# ruvB (Holliday junction branch migration complex subunit RuvB), Mycobacterium tuberculosis

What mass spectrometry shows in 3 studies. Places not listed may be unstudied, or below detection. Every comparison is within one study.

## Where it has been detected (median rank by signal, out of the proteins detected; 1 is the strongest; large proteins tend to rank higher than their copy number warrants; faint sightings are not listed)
- cultured cells: no. 1600 of 2500 (1 study)

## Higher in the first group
- Mycobacterium tuberculosis H37Rv cultures in Sauton's medium | zinc-limited vs zinc-replete medium | quantified only in Zn limited (n=3)
- Mycobacterium tuberculosis H37Ra cells grown in 7H9 medium with OADC | corramycin (0.125x MIC, 5 d) vs DMSO | 5-fold (n=4)